## Proteins in extracellular vesicles from human AGS gastric cells infected with Helicobacter pylori Tx30a [1-262 of 1577]

AGS human gastric adenocarcinoma cells were infected with the Helicobacter pylori strain Tx30a at a multiplicity of infection of 100 for 48 h, and extracellular vesicles were then purified from the culture medium by ultracentrifugation. H. pylori colonises the human stomach and is a major risk factor for gastric cancer; infection can alter what host cells package into vesicles. Only human proteins are listed here.

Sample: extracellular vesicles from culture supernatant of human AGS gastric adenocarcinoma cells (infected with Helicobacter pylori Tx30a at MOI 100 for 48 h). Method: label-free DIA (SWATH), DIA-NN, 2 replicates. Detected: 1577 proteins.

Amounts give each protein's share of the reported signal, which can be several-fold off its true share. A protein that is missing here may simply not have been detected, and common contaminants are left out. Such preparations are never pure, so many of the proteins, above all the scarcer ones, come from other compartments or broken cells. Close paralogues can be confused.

Rank,Gene,Protein id,Description,Abundance (ppm),Known location
1,LGALS3BP,Q08380,Galectin-3-binding protein,170000,secreted and extracellular space
2,H2BC4,P62807,Histone H2B type 1-C/E/F/G/I,150000,nucleus and chromosome
3,H2AC11/H2AC7/H2AC20/…,P0C0S8,Histone H2A type 1,73000,nucleus and chromosome
4,ACTB/ACTG1,P60709,"Actin, cytoplasmic 1",70000,cytoplasm and cytoskeleton
5,H3C1/H3-3A/H3C15,P68431,Histone H3.1,61000,nucleus and chromosome
6,H4C1,P62805,Histone H4,28000,nucleus and chromosome
7,MVP,Q14764,Major vault protein,12000,cytoplasm and nucleus
8,SLC44A2,Q8IWA5,Choline transporter-like protein 2,8600,cell membrane and mitochondrion
9,TUBB4B,P68371,Tubulin beta-4B chain,7000,cytoplasm and cytoskeleton
10,PDIA3,P30101,Protein disulfide-isomerase A3,6300,endoplasmic reticulum and melanosome
11,TUBA1C,Q9BQE3,Tubulin alpha-1C chain,6000,cytoplasm and cytoskeleton
12,SLC2A1,P11166,"Solute carrier family 2, facilitated glucose transporter member 1",6000,cell membrane and melanosome
13,TUBB3,Q13509,Tubulin beta-3 chain,5900,cytoplasm and cytoskeleton
14,PKM,P14618,Pyruvate kinase PKM,5700,cytoplasm and nucleus
15,H3-7,Q5TEC6,Histone H3-7,5100,nucleus and chromosome
16,SDCBP,O00560,Syntenin-1,5000,cell junction and focal adhesion
17,S100A6,P06703,Protein S100-A6,4700,nucleus and cytoplasm
18,ITGA6,P23229,Integrin alpha-6,4300,cell membrane
19,SLC1A5,Q15758,Neutral amino acid transporter B(0),4100,cell membrane and melanosome
20,BSG,P35613,Basigin,4100,melanosome and cell membrane
21,GDF15,Q99988,Growth/differentiation factor 15,3900,secreted
22,ITGB4,P16144,Integrin beta-4,3700,cell membrane and cell junction
23,HLA-C,P10321,"HLA class I histocompatibility antigen, C alpha chain",3500,cell membrane and endoplasmic reticulum
24,RPS27A,P62979,Ubiquitin-ribosomal protein eS31 fusion protein,3300,cytoplasm and nucleus
25,ITGA3,P26006,Integrin alpha-3,3300,cell membrane and cell projection
26,LYZ,P61626,Lysozyme C,3200,secreted
27,PLA2G2A,P14555,"Phospholipase A2, membrane associated",3200,secreted and cell membrane
28,H1-4,P10412,Histone H1.4,2900,nucleus and chromosome
29,LGALS3,P17931,Galectin-3,2900,cytoplasm and nucleus
30,CD151,P48509,CD151 antigen,2600,cell membrane
31,TACSTD2,P09758,Tumor-associated calcium signal transducer 2,2600,membrane
32,RPSA,P08865,Small ribosomal subunit protein uS2,2600,cell membrane and cytoplasm
33,SLC3A2,P08195,Amino acid transporter heavy chain SLC3A2,2500,apical cell membrane and cell membrane
34,GAPDH,P04406,Glyceraldehyde-3-phosphate dehydrogenase,2500,cytoplasm and cytosol
35,DYNC1I2,Q13409,Cytoplasmic dynein 1 intermediate chain 2,2400,cytoplasm and cytoskeleton
36,AGRN,O00468,Agrin,2400,secreted and extracellular space
37,TRAP1,Q12931,"Heat shock protein 75 kDa, mitochondrial",2300,mitochondrion
38,EEF2,P13639,Elongation factor 2,2200,cytoplasm and nucleus
39,ANXA2,P07355,Annexin A2,2100,secreted and extracellular space
40,HSPG2,P98160,Basement membrane-specific heparan sulfate proteoglycan core protein,2100,secreted and extracellular space
41,ADAM10,O14672,Disintegrin and metalloproteinase domain-containing protein 10,2100,cell membrane and Golgi
42,ITGB1,P05556,Integrin beta-1,2000,cell membrane and cell projection
43,ATP1A1,P05023,Sodium/potassium-transporting ATPase subunit alpha-1,2000,cell membrane and basolateral cell membrane
44,RPL10A,P62906,Large ribosomal subunit protein uL1,2000,cytoplasm
45,CST3,P01034,Cystatin-C,1900,secreted
46,PSMA1,P25786,Proteasome subunit alpha type-1,1900,cytoplasm and nucleus
47,YWHAZ,P63104,14-3-3 protein zeta/delta,1900,cytoplasm and melanosome
48,RPS2,P15880,Small ribosomal subunit protein uS5,1900,cytoplasm and nucleus
49,CD9,P21926,CD9 antigen,1800,cell membrane and membrane
50,PTGFRN,Q9P2B2,Prostaglandin F2 receptor negative regulator,1800,endoplasmic reticulum and Golgi
51,FPR3,P25089,N-formyl peptide receptor 3,1700,cell membrane
52,ACTBL2,Q562R1,Beta-actin-like protein 2,1700,cytoplasm and cytoskeleton
53,H1-5,P16401,Histone H1.5,1600,nucleus and chromosome
54,TUBB,P07437,Tubulin beta chain,1600,cytoplasm and cytoskeleton
55,HSPA8,P11142,Heat shock cognate 71 kDa protein,1600,cytoplasm and melanosome
56,RACK1,P63244,Small ribosomal subunit protein RACK1,1600,cell membrane and cytoplasm
57,EPHA2,P29317,Ephrin type-A receptor 2,1500,cell membrane and cell projection
58,ITGA2,P17301,Integrin alpha-2,1400,membrane
59,RPS26,P62854,Small ribosomal subunit protein eS26,1400,cytoplasm and cytosol
60,HSP90AB1,P08238,Heat shock protein HSP 90-beta,1400,cytoplasm and melanosome
61,RPS13,P62277,Small ribosomal subunit protein uS15,1400,cytoplasm and nucleus
62,SLC7A5,Q01650,Large neutral amino acids transporter small subunit 1,1400,apical cell membrane and cell membrane
63,KRT18,P05783,"Keratin, type I cytoskeletal 18",1400,nucleus and cytoplasm
64,EFTUD2,Q15029,116 kDa U5 small nuclear ribonucleoprotein component,1400,nucleus
65,MACROH2A1,O75367,Core histone macro-H2A.1,1300,nucleus and chromosome
66,RPL35A,P18077,Large ribosomal subunit protein eL33,1300,cytoplasm
67,CLIC1,O00299,Chloride intracellular channel protein 1,1300,nucleus and cytoplasm
68,RPS9,P46781,Small ribosomal subunit protein uS4,1300,cytoplasm and nucleus
69,LDHB,P07195,L-lactate dehydrogenase B chain,1300,cytoplasm and mitochondrion
70,LSR,Q86X29,Lipolysis-stimulated lipoprotein receptor,1300,cell membrane and cell junction
71,ARRDC1,Q8N5I2,Arrestin domain-containing protein 1,1300,cell membrane
72,HLA-A,P04439,"HLA class I histocompatibility antigen, A alpha chain",1200,cell membrane and endoplasmic reticulum
73,RAC1,P63000,Ras-related C3 botulinum toxin substrate 1,1200,cell membrane and melanosome
74,EZR,P15311,Ezrin,1200,apical cell membrane and cell projection
75,RPS16,P62249,Small ribosomal subunit protein uS9,1200,cytoplasm and nucleus
76,HSP90AA1,P07900,Heat shock protein HSP 90-alpha,1200,nucleus and cytoplasm
77,SERINC5,Q86VE9,Serine incorporator 5,1200,cell membrane and cytoplasm
78,CLTC,Q00610,Clathrin heavy chain 1,1200,cytoplasmic vesicle membrane and membrane
79,RPS15A,P62244,Small ribosomal subunit protein uS8,1200,cytoplasm and nucleus
80,H1-0,P07305,Histone H1.0,1100,nucleus and chromosome
81,RPS18,P62269,Small ribosomal subunit protein uS13,1100,cytoplasm
82,H2BC11,P06899,Histone H2B type 1-J,1100,nucleus and chromosome
83,CCT8,P50990,T-complex protein 1 subunit theta,1100,cytoplasm and cytoskeleton
84,RPS8,P62241,Small ribosomal subunit protein eS8,1100,cytoplasm and membrane
85,PSMB6,P28072,Proteasome subunit beta type-6,1100,cytoplasm and nucleus
86,TINAGL1,Q9GZM7,Tubulointerstitial nephritis antigen-like,1100,secreted
87,RAN,P62826,GTP-binding nuclear protein Ran,1100,nucleus and cytoplasm
88,PRDX1,Q06830,Peroxiredoxin-1,1000,cytoplasm and melanosome
89,GNA13,Q14344,Guanine nucleotide-binding protein subunit alpha-13,970,cell membrane and melanosome
90,SDCBP2,Q9H190,Syntenin-2,970,cytoplasm and nucleus
91,PSMA4,P25789,Proteasome subunit alpha type-4,950,cytoplasm and nucleus
92,PSMA3,P25788,Proteasome subunit alpha type-3,950,cytoplasm and nucleus
93,PLP2,Q04941,Proteolipid protein 2,950,membrane
94,RPS6,P62753,Small ribosomal subunit protein eS6,920,cytoplasm and nucleus
95,RPS3,P23396,Small ribosomal subunit protein uS3,920,cytoplasm and nucleus
96,FAT1,Q14517,Protocadherin Fat 1,910,cell membrane and nucleus
97,EEF1A1/EEF1A1P5,P68104,Elongation factor 1-alpha 1,900,cytoplasm and nucleus
98,PRSS23,O95084,Serine protease 23,890,secreted
99,LAMC1,P11047,Laminin subunit gamma-1,890,secreted and extracellular space
100,COPB2,P35606,Coatomer subunit beta',890,cytoplasm and cytosol
101,RPS4X,P62701,"Small ribosomal subunit protein eS4, X isoform",880,cytoplasm and nucleus
102,ENO1,P06733,Alpha-enolase,880,cytoplasm and cell membrane
103,SRSF3,P84103,Serine/arginine-rich splicing factor 3,880,nucleus and cytoplasm
104,SNRPD3,P62318,Small nuclear ribonucleoprotein Sm D3,860,cytoplasm and cytosol
105,PPIA,P62937,Peptidyl-prolyl cis-trans isomerase A,860,cytoplasm and secreted
106,COPA,P53621,Coatomer subunit alpha,820,cytoplasm and Golgi
107,NQO1,P15559,NAD(P)H dehydrogenase [quinone] 1,800,cytoplasm and cytosol
108,PLSCR3,Q9NRY6,Phospholipid scramblase 3,800,mitochondrion and nucleus
109,SDC4,P31431,Syndecan-4,790,membrane and secreted
110,ANXA4,P09525,Annexin A4,780,zymogen granule membrane
111,LAMA5,O15230,Laminin subunit alpha-5,780,secreted and extracellular space
112,PDCD6IP,Q8WUM4,Programmed cell death 6-interacting protein,770,cytoplasm and cytosol
113,ARF3/ARF1,P61204,ADP-ribosylation factor 3,760,Golgi and cytoplasm
114,MDK,P21741,Midkine,760,secreted
115,RPS11,P62280,Small ribosomal subunit protein uS17,750,cytoplasm and nucleus
116,TUBA4A,P68366,Tubulin alpha-4A chain,750,cytoplasm and cytoskeleton
117,MAP4K4,O95819,Mitogen-activated protein kinase kinase kinase kinase 4,750,cytoplasm
118,PSMB2,P49721,Proteasome subunit beta type-2,730,cytoplasm and nucleus
119,PRDX6,P30041,Peroxiredoxin-6,730,cytoplasm and lysosome
120,IDH1,O75874,Isocitrate dehydrogenase [NADP] cytoplasmic,710,cytoplasm and cytosol
121,SNRPB/SNRPN,P14678,Small nuclear ribonucleoprotein-associated proteins B and B',710,cytoplasm and cytosol
122,SLC2A3/SLC2A14,P11169,"Solute carrier family 2, facilitated glucose transporter member 3",700,cell membrane and perikaryon
123,LAMA3,Q16787,Laminin subunit alpha-3,700,secreted and extracellular space
124,ALDOA,P04075,Fructose-bisphosphate aldolase A,700,cytoplasm and myofibril
125,RPL7,P18124,Large ribosomal subunit protein uL30,690,cytoplasm
126,GMDS,O60547,"GDP-mannose 4,6 dehydratase",690,
127,PGK1,P00558,Phosphoglycerate kinase 1,690,cytoplasm and cytosol
128,RPS3A,P61247,Small ribosomal subunit protein eS1,690,cytoplasm and nucleus
129,CCT3,P49368,T-complex protein 1 subunit gamma,680,cytoplasm
130,GNB1,P62873,Guanine nucleotide-binding protein G(I)/G(S)/G(T) subunit beta-1,670,
131,CD99,P14209,CD99 antigen,660,membrane
132,CAPN2,P17655,Calpain-2 catalytic subunit,650,cytoplasm and cell membrane
133,NME1,P15531,Nucleoside diphosphate kinase A,650,cytoplasm and nucleus
134,SFN,P31947,14-3-3 protein sigma,650,cytoplasm and nucleus
135,MYH14,Q7Z406,Myosin-14,640,
136,PLSCR1,O15162,Phospholipid scramblase 1,630,cell membrane and nucleus
137,LDHA,P00338,L-lactate dehydrogenase A chain,630,cytoplasm
138,CROCC,Q5TZA2,Rootletin,610,cytoplasm and cytoskeleton
139,CD81,P60033,CD81 antigen,610,cell membrane and basolateral cell membrane
140,NRAS,P01111,GTPase NRas,600,cell membrane and Golgi
141,MIF,P14174,Macrophage migration inhibitory factor,590,secreted and cytoplasm
142,LAMB3,Q13751,Laminin subunit beta-3,580,secreted and extracellular space
143,FASN,P49327,Fatty acid synthase,580,cytoplasm and melanosome
144,AHCY,P23526,Adenosylhomocysteinase,560,cytoplasm and melanosome
145,VCL,P18206,Vinculin,560,cell membrane and cell junction
146,PSME1,Q06323,Proteasome activator complex subunit 1,560,
147,CEMIP2,Q9UHN6,Cell surface hyaluronidase CEMIP2,560,cell membrane
148,IGSF8,Q969P0,Immunoglobulin superfamily member 8,560,cell membrane
149,VCP,P55072,Transitional endoplasmic reticulum ATPase,550,cytoplasm and cytosol
150,CDK1,P06493,Cyclin-dependent kinase 1,550,nucleus and cytoplasm
151,MYH9,P35579,Myosin-9,550,cytoplasm and cytoskeleton
152,BUB3,O43684,Mitotic checkpoint protein BUB3,540,nucleus and chromosome
153,EEF1G,P26641,Elongation factor 1-gamma,540,
154,RHOA,P61586,Transforming protein RhoA,540,cell membrane and cytoplasm
155,TSPAN8,P19075,Tetraspanin-8,530,cell membrane
156,CCT7,Q99832,T-complex protein 1 subunit eta,530,cytoplasm
157,RPL8,P62917,Large ribosomal subunit protein uL2,520,cytoplasm
158,LAMB1,P07942,Laminin subunit beta-1,520,secreted and extracellular space
159,EIF6,P56537,Eukaryotic translation initiation factor 6,510,cytoplasm and nucleus
160,PSMA7,O14818,Proteasome subunit alpha type-7,510,cytoplasm and nucleus
161,RPL6,Q02878,Large ribosomal subunit protein eL6,510,cytoplasm and cytosol
162,CD63,P08962,CD63 antigen,500,cell membrane and lysosome
163,RAB11B,Q15907,Ras-related protein Rab-11B,500,recycling endosome membrane and cytoplasmic vesicle
164,ECPAS,Q5VYK3,Proteasome adapter and scaffold protein ECM29,500,endoplasmic reticulum and endosome
165,RUVBL2,Q9Y230,RuvB-like 2,490,nucleus and nucleoplasm
166,PRMT1,Q99873,Protein arginine N-methyltransferase 1,490,nucleus and nucleoplasm
167,PSME2,Q9UL46,Proteasome activator complex subunit 2,490,
168,ITGAV,P06756,Integrin alpha-V,490,cell membrane and cell junction
169,RPL13,P26373,Large ribosomal subunit protein eL13,470,cytoplasm
170,TCP1,P17987,T-complex protein 1 subunit alpha,470,cytoplasm and cytosol
171,CCT6A,P40227,T-complex protein 1 subunit zeta,470,cytoplasm
172,DIP2B,Q9P265,Disco-interacting protein 2 homolog B,470,cell projection and dendrite
173,CFL1,P23528,Cofilin-1,470,nucleus and cytoplasm
174,RPL27A,P46776,Large ribosomal subunit protein uL15,470,cytoplasm
175,PDCD6,O75340,Programmed cell death protein 6,460,endoplasmic reticulum and cytoplasmic vesicle
176,RPL31,P62899,Large ribosomal subunit protein eL31,460,cytoplasm
177,CCT5,P48643,T-complex protein 1 subunit epsilon,460,cytoplasm and cytoskeleton
178,RPS27,P42677,Small ribosomal subunit protein eS27,460,cytoplasm and nucleus
179,H2AC4/H2AC25/H2AC6,P04908,Histone H2A type 1-B/E,460,nucleus and chromosome
180,BANF1,O75531,Barrier-to-autointegration factor,450,nucleus and chromosome
181,RPL13A,P40429,Large ribosomal subunit protein uL13,450,cytoplasm
182,PLEC,Q15149,Plectin,450,cytoplasm and cytoskeleton
183,RAP1B,P61224,Ras-related protein Rap-1b,450,cell membrane and cytoplasm
184,PPA1,Q15181,Inorganic pyrophosphatase,440,cytoplasm
185,WDR1,O75083,WD repeat-containing protein 1,440,cytoplasm and cytoskeleton
186,PSMA2,P25787,Proteasome subunit alpha type-2,440,cytoplasm and nucleus
187,RPL15,P61313,Large ribosomal subunit protein eL15,440,cytoplasm
188,PSMA6,P60900,Proteasome subunit alpha type-6,440,cytoplasm and nucleus
189,UBA1,P22314,Ubiquitin-like modifier-activating enzyme 1,440,cytoplasm and mitochondrion
190,PSMB4,P28070,Proteasome subunit beta type-4,440,cytoplasm and nucleus
191,RPL4,P36578,Large ribosomal subunit protein uL4,430,cytoplasm
192,THBS1,P07996,Thrombospondin-1,430,secreted and cell surface
193,CEACAM5,P06731,Cell adhesion molecule CEACAM5,430,cell membrane and apical cell membrane
194,ACTR3,P61158,Actin-related protein 3,420,cytoplasm and cytoskeleton
195,NAMPT,P43490,Nicotinamide phosphoribosyltransferase,420,nucleus and cytoplasm
196,RPL18,Q07020,Large ribosomal subunit protein eL18,420,cytoplasm and cytosol
197,QSOX1,O00391,Sulfhydryl oxidase 1,420,Golgi and secreted
198,CST1,P01037,Cystatin-SN,420,secreted
199,YES1,P07947,Tyrosine-protein kinase Yes,420,cell membrane and cytoplasm
200,HSPA1A/HSPA1B,P0DMV8,Heat shock 70 kDa protein 1A,420,cytoplasm and nucleus
201,PYGB,P11216,"Glycogen phosphorylase, brain form",410,
202,MFGE8,Q08431,Lactadherin,400,membrane and secreted
203,SRSF1,Q07955,Serine/arginine-rich splicing factor 1,400,cytoplasm and nucleus
204,RPL34,P49207,Large ribosomal subunit protein eL34,400,cytoplasm and cytosol
205,MYADM,Q96S97,Myeloid-associated differentiation marker,400,membrane
206,PARP4,Q9UKK3,Protein mono-ADP-ribosyltransferase PARP4,400,cytoplasm and nucleus
207,EHD1,Q9H4M9,EH domain-containing protein 1,390,recycling endosome membrane and early endosome membrane
208,RPS25,P62851,Small ribosomal subunit protein eS25,390,cytoplasm
209,ARPC3,O15145,Actin-related protein 2/3 complex subunit 3,390,cytoplasm and cytoskeleton
210,CDCP1,Q9H5V8,CUB domain-containing protein 1,380,cell membrane and secreted
211,RPL5,P46777,Large ribosomal subunit protein uL18,380,cytoplasm and nucleus
212,CHMP2A,O43633,Charged multivesicular body protein 2a,380,late endosome membrane and nucleus
213,CLDN4,O14493,Claudin-4,370,cell junction and tight junction
214,VTA1,Q9NP79,Vacuolar protein sorting-associated protein VTA1 homolog,370,cytoplasm and endosome membrane
215,PDGFA,P04085,Platelet-derived growth factor subunit A,370,secreted
216,SNRPE,P62304,Small nuclear ribonucleoprotein E,370,cytoplasm and cytosol
217,CYFIP1,Q7L576,Cytoplasmic FMR1-interacting protein 1,370,cytoplasm and perinuclear region
218,CCT2,P78371,T-complex protein 1 subunit beta,370,cytoplasm
219,B4GALT1,P15291,"Beta-1,4-galactosyltransferase 1",370,Golgi and cell membrane
220,VAT1,Q99536,Synaptic vesicle membrane protein VAT-1 homolog,360,cytoplasm and mitochondrion
221,GFUS,Q13630,GDP-L-fucose synthase,360,
222,MYL6,P60660,Myosin light polypeptide 6,350,
223,RPL14,P50914,Large ribosomal subunit protein eL14,350,cytoplasm
224,M6PR,P20645,Cation-dependent mannose-6-phosphate receptor,350,lysosome
225,IARS1,P41252,"Isoleucine--tRNA ligase, cytoplasmic",350,cytoplasm and cytosol
226,ACTN4,O43707,Alpha-actinin-4,350,nucleus and cytoplasm
227,UXS1,Q8NBZ7,UDP-glucuronic acid decarboxylase 1,350,Golgi
228,MYO1C,O00159,Unconventional myosin-Ic,350,cytoplasm and nucleus
229,CD59,P13987,CD59 glycoprotein,340,cell membrane and secreted
230,RPL22,P35268,Large ribosomal subunit protein eL22,340,cytoplasm
231,CLSTN1,O94985,Calsyntenin-1,340,postsynaptic cell membrane and endoplasmic reticulum
232,RAB10,P61026,Ras-related protein Rab-10,340,cytoplasmic vesicle membrane and Golgi
233,SF3B3,Q15393,Splicing factor 3B subunit 3,340,nucleus
234,GPI,P06744,Glucose-6-phosphate isomerase,340,cytoplasm and secreted
235,EPS8L2,Q9H6S3,Epidermal growth factor receptor kinase substrate 8-like protein 2,330,cytoplasm and cell projection
236,ANXA7,P20073,Annexin A7,330,
237,PCBP1,Q15365,Poly(rC)-binding protein 1,330,nucleus and cytoplasm
238,TSG101,Q99816,Tumor susceptibility gene 101 protein,330,cytoplasm and early endosome membrane
239,RPL19,P84098,Large ribosomal subunit protein eL19,330,cytoplasm
240,CSE1L,P55060,Exportin-2,330,cytoplasm and nucleus
241,SH3BGRL3,Q9H299,SH3 domain-binding glutamic acid-rich-like protein 3,320,cytoplasm and cytosol
242,FLNA,P21333,Filamin-A,320,cytoplasm and cell cortex
243,LAMC2,Q13753,Laminin subunit gamma-2,320,secreted and extracellular space
244,PSME3,P61289,Proteasome activator complex subunit 3,320,nucleus and cytoplasm
245,PSMB1,P20618,Proteasome subunit beta type-1,320,cytoplasm and nucleus
246,ACTA1,P68133,"Actin, alpha skeletal muscle",320,cytoplasm and cytoskeleton
247,TIMP1,P01033,Metalloproteinase inhibitor 1,320,secreted
248,MYO1D,O94832,Unconventional myosin-Id,310,cytoplasm and perikaryon
249,NONO,Q15233,Non-POU domain-containing octamer-binding protein,310,nucleus and nucleolus
250,ATP6AP2,O75787,Renin receptor,310,endoplasmic reticulum and lysosome
251,ACTR2,P61160,Actin-related protein 2,310,cytoplasm and cytoskeleton
252,DARS1,P14868,"Aspartate--tRNA ligase, cytoplasmic",310,cytoplasm and cytosol
253,DHX15,O43143,ATP-dependent RNA helicase DHX15,310,nucleus and nucleolus
254,EIF3B,P55884,Eukaryotic translation initiation factor 3 subunit B,310,cytoplasm and stress granule
255,RPL27,P61353,Large ribosomal subunit protein eL27,310,cytoplasm and cytosol
256,MUC1,P15941,Mucin-1,310,apical cell membrane and secreted
257,POLD1,P28340,DNA polymerase delta catalytic subunit,310,nucleus
258,TOP1,P11387,DNA topoisomerase 1,300,nucleus and nucleolus
259,HSP90B1,P14625,Endoplasmin,300,endoplasmic reticulum and sarcoplasmic reticulum lumen
260,SRSF6,Q13247,Serine/arginine-rich splicing factor 6,300,nucleus
261,HYOU1,Q9Y4L1,Hypoxia up-regulated protein 1,300,endoplasmic reticulum
262,RAP2B,P61225,Ras-related protein Rap-2b,300,recycling endosome membrane

The top of the list is dominated by galectin-3-binding protein, core histones and actin, alongside vesicle markers such as syntenin-1, CD9, CD151, basigin and integrins alpha-6, alpha-3 and beta-4. Bacterial outer membrane vesicles, which pellet under similar conditions, would not appear in a list restricted to human proteins. The high histone content probably includes co-sedimented chromatin released by stressed or dying cells.